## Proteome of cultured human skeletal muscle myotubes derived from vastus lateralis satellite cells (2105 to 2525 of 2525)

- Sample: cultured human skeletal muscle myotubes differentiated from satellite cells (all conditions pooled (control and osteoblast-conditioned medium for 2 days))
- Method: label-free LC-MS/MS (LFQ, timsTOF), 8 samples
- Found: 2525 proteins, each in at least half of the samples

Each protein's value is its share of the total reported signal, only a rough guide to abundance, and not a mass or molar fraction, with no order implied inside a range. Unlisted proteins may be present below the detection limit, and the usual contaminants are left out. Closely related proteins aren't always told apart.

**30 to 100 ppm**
ABCB6; ABCC1; ABHD12; ABHD16A; ABLIM1; ACO1; ACOX1; ACTA2/ACTG2; AEBP1; AGFG1; ALG1; AP3S1; ARHGEF6; ARMC1; ASCC3; ASNS; ATL2; ATP1B1.
ATP6V0A2; ATXN10; B3GAT3; BAG6; BID; BOLA2; CACNA1S; CACNB1; CALM3/CALM2/CALM1; CD151; CDH11; CES1; CHCHD1; CLCC1; CLPX; COL11A1; COL14A1; COL16A1.
COMMD6; CSNK2A2; CSRP2; CUL1; CUL5; CYP51A1; DARS2; DCAKD; DCN; DDX23; DDX46; DEK; DERA; DHRS1; DLG1; DNAJA1; DNAJA2; DNAJB6.
DNAJC19; DTYMK; ECE1; EDF1; EFHD1; EGFR; EIF2B4; EIF3K; EMILIN1; ENPP4/ENPP7; EOGT; EPHB2/EPHA7; EXOC2; EXOC4; FABP5; FARP1; FAS; FBLN5.
FIP1L1; FKBP14; FKBP15; FTL; FUNDC2; GALNT7; GCLM; GFM1; GFPT2; GIT2; GOLGA4; GPC4; GTF2I; HAGH; HDAC2/HDAC1; HIGD1A; HMGN2/HMGN3; HRAS.
IMPA1; IPO9; KANK1; KPNA1; L3HYPDH; LARP4; LDLR; LGMN; LMOD2; LNPEP; LUC7L3; MAGOHB/MAGOH; MAN2B2; MANBA; MAP4K4; ME1; MMAB; MRPL30.
MRPL9; MTFR1L; MUSTN1; MXRA7; MXRA8; MYG1; MYH14; MYOM1; NADK2; NAPG; NAT10; NCBP1; NEK9; NENF; NFS1; NIBAN1; NOC2L; NOL6.
NPM3; NPNT; NRBP1; NUP205; NUP214; NUP37; OSTF1; P3H4; PACSIN2; PAWR; PCYOX1L; PEF1; PES1; PGM5; PHF5A; PHLDB1; PIEZO1; PLGRKT.
PLPP1; PLPP3; PNKD; PNP; POLR2A; PPFIBP1; PREP; PRMT5; PRRC2C; PSMD8; PTPN12; PUM3; PURA; PWP1; RAB3GAP1; ROCK1; RPP30; RPRD1B.
RRP8; RUFY1; SEC16A; SKIC2; SKIC3; SLC12A2; SLC7A1/SLC7A2; SLK; SNX5; SON; SRL; SRP54; SRSF11; SRSF4; SULF1; SWAP70; SYMPK; TCERG1.
TENM3; TGFB1I1; TGFB2; TM9SF1; TMEM106B; TMEM126A; TMEM245; TMEM30A; TMT1A; TRIM54; TRIM55; TRIO; TRIP12; TSFM; TSG101; TTLL12; TXN2; U2SURP.
UBA2; UBA3; USE1; VCAN; VPS25; VPS29; WASHC2C/WASHC2A; WDR43; YAP1; YARS2; YTHDF3/YTHDF1; ZC3H15.

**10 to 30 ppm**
ADAMTSL4; ADIRF; AFAP1L1; AGL; ALG11; ALPK3; ANK2; ANKFY1; AP1G1; AP1S1; ARHGEF7; ASMTL; ATP6AP1; ATP6V1C1; AVEN; B4GALT1; BCS1L; BDH2; BOP1; C12orf57; CAPN5.
CAV2; CBX5; CC2D1A; CCDC50; CDK18; CDK9; CDKN2A; CEMIP; CERS2; CHCHD6; CLASP2; COMMD1; COMMD3; COQ8A; COQ9; CPD; CSNK1A1/CSNK1A1L; CTSH; CUL2; CYRIA; CZIB.
DCTD; DCXR; DDX24; DDX39A; DEGS1; DFFA; DHX30; DIS3; DMPK; DNTTIP2; DUSP3; ECHDC1; EFEMP2; EIF2B1; EIF2B2; EIF2B3; EMC8; ENDOG; EPS15L1; EXOC6B; EXOSC5.
FAM136A; FGF2; FNDC3A; FYCO1; GALNT5; GAS6; GJA1; GLOD4; GLRX3; GMPPA; GNPAT; GNPDA2/GNPDA1; GREM1/GREM2; GSTM2; HEATR1; HERC4; HSPBP1; IGF2; IGF2BP1; IPO4; ITPR3.
KIDINS220; KIRREL1; KRR1; LAMA5; LAMTOR4; LANCL1; LDAH; LPAR1; LRRFIP2; LUZP1; MAOA; MFN2; MLIP; MLYCD; MRE11; MRPL17; MRPL21; MRPL23; MRPL53; MRPL55; MRPS5.
MRPS9; MSRB2; MTAP; MTHFD2; MXRA5; MYOZ2; NAA15; NDUFAF4; NECAP2; NIP7; NOL11; NPEPL1; NTM; NUBP2; NUP85; NXF1; OPTN; OS9; OSBPL9; PANX1; PAPSS1.
PEX11B; PEX14; PFAS; PFDN5; PFDN6; PGP; PKN1; PLA2G15; PLPBP; POGLUT3; POLDIP3; POLR2B; PPP1R12C; PPT1; PRPF4; PRSS23; PSMD9; PTBP3; PTDSS2; PTGFRN; PTGIS.
RAB12; RAB9A; RANBP9; RAPH1; RARS2; RBP1; RDH10; ROCK2; RPS4Y1; RRAGC/RRAGD; RRP1; SART1; SCO2; SCPEP1; SEC24A; SEC24B; SEPTIN8; SIL1; SLC12A7; SLC2A14/SLC2A3; SLC35B2.
SLC9A1; SMARCE1; SMC1A; SNX2; SNX4; SORBS3; SP100/SP140L; SPRYD7; STRN; STX18; SUPV3L1; TBCD; TBL1XR1; TEX10; THBS2; THOP1; THUMPD1; TIMM10; TLN2; TMEM65; TNC.
TOM1L2; TXLNA; UBA5; UBA6; UBXN1; VPS26B; VPS37B; WASHC4; WASHC5; WDR3; WNT5A/WNT5B; ZBTB20.

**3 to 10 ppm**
AGRN; ENPP1; HEXIM1; HSPA12A; PDGFRA; PRRX1/PRRX2; RABEP1; TCEA1; VAMP2.

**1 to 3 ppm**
STEAP4.